## DNAJC14 DnaJ homolog subfamily C member 14 in Homo sapiens [Q6Y2X3]

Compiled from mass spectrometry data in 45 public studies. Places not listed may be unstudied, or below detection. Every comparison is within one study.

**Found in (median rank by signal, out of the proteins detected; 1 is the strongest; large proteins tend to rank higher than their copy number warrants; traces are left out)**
- bone marrow plasma cells; no. 740 of 5900 (1 study)
- SH-SY5Y cells; no. 2400 of 8000 (4 studies, 660 to 6000)
- heart left ventricle; no. 2100 of 5500 (1 study)
- prostate cancer cells; no. 3100 of 9600 (1 study)
- A549 cells (Homo sapiens with Influenza A virus); no. 3000 of 8600 (1 study)
- hCMEC/D3 cells; no. 2100 of 3200 (1 study)
- BE(2)-C cells; no. 3400 of 7400 (1 study)
- THP-1 macrophages (Homo sapiens with Vaccinia virus); no. 3400 of 7200 (1 study)
- THP-1 macrophages; no. 3300 of 7100 (1 study)
- left ventricle; no. 2400 of 3800 (1 study)
- 22Rv1 cells; no. 4000 of 7300 (1 study)
- 2-cell embryo; no. 3600 of 6100 (1 study)
- KBM-7 cells; no. 4100 of 7500 (1 study)
- HEK293T cells; no. 3900 of 6300 (3 studies, 3800 to 6100)
- SK-MEL-28 cells; no. 5400 of 11000 (1 study)
- germinal vesicle oocytes; no. 4200 of 6000 (1 study)
- SNU-C5 cells; no. 4800 of 8000 (1 study)
- SNU-C5 cells (Homo sapiens with Escherichia coli); no. 5200 of 9100 (1 study)
- A549 cells; no. 4900 of 7900 (1 study)
- Huh7 cells (Homo sapiens with MERS coronavirus); no. 4700 of 6900 (1 study)
- MCF7 cells; no. 5500 of 8900 (1 study)
- D283 Med cells; no. 5800 of 9600 (1 study)
- HT-1080 cells; no. 5700 of 8900 (1 study)
- induced pluripotent stem cells; no. 5700 of 8500 (2 studies, 5100 to 6300)
- PSN1 cells; no. 5900 of 8900 (1 study)
- PANC-1 cells; no. 6000 of 8600 (1 study)
- NCI-H660 cells; no. 6600 of 9500 (1 study)
- HEK293 cells; no. 7400 of 11000 (1 study)
- Huh7 cells; no. 7500 of 11000 (1 study)
- LS180 cells; no. 7500 of 11000 (1 study)

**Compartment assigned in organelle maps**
- endoplasmic reticulum; Flp-In 293 cells, U2OS cells, HEK293 cells, THP-1 cells

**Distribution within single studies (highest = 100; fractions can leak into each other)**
- T47D cells 100, MCF7 cells 72, MDA-MB-157 cells 64, HCC1419 cells 54, down to HCC38 cells 43
- fractions of HEK293T cells: REEP5-positive ER membrane vesicles 100, microsomes 12, whole 5

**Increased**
- osteogenic induction for 14 days vs growth medium (day 0), mock control cells [human ASC/TERT1 adipose-derived mesenchymal stem cells carrying an empty vector]: 3.3x (n=3)
- STM METTL3 inhibitor vs DMSO [cultured human cells]: 1.3x (n=4)
- day 7 of neuronal induction vs undifferentiated iPSCs [human iPSC-derived cells carrying doxycycline-inducible NGN2, cultured feeder-free]: 1.5x (n=3)
- long-term estrogen-deprived (LTED) cells in their own estrogen-free medium vs parental cells in normal medium [human MCF7 breast cancer cells]: 1.7x (n=3)
- SW620 vs SW480 cells [human SW620 colorectal adenocarcinoma cells vs human SW480 colorectal adenocarcinoma cells]: 1.3x (n=3)

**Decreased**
- MG132 vs DMSO in complete medium [human HEK293T cells]: 2.5x (n=4)
- MG132 vs DMSO in cysteine-free medium [human HEK293T cells]: 2.3x (n=4)
- MLN4924 vs DMSO in cysteine-free medium [human HEK293T cells]: 1.7x (n=4)
- replicative senescent vs proliferative cells [human IMR90 lung fibroblasts]: quantified only in Proliferative (n=4)
- enlarged cells vs contact-inhibited cells, both in palbociclib for 6 days [human RPE1 cells arrested in G1 with palbociclib]: 1.7x (n=3)
- 10 µM TBBPA vs DMSO (8 days) [in vitro differentiated human SGBS adipocytes]: 2.1x (n=4)

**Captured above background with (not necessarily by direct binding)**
- TurboID-TMEM120A vs TurboID-NES [streptavidin pull-downs from ER membrane fractions of human HEK293T cells treated with oleic acid]: 11x (n=3)

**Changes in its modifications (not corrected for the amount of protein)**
- S28 phosphorylation (Q6Y2X3): 10% serum (10 min) vs untreated [human BT-474 cells]: 5.6x lower (n=4)
- S28 phosphorylation (Q6Y2X3): 10% serum (10 min) vs untreated [human cardiac myocytes (HCM) in culture]: 2.5x lower (n=4)
- S28 phosphorylation (Q6Y2X3): 10% serum (10 min) vs untreated [human DLD-1 cells]: 9.7x lower (n=4)
- S28 phosphorylation (Q6Y2X3): 10% serum (10 min) vs untreated [human ML-1 cells]: 3.9x lower (n=4)
- S28 phosphorylation (Q6Y2X3): vvDD-IL2 vaccinia virus infection vs mock [human PANC-1 pancreatic carcinoma cells]: 1.5x lower (n=4)
- T24 phosphorylation (Q6Y2X3): 10% serum (10 min) vs untreated [human cardiac myocytes (HCM) in culture]: 17x lower (n=4)
- T635 phosphorylation (Q6Y2X3): 10% serum (10 min) vs untreated [human DLD-1 cells]: 3.8x higher (n=4)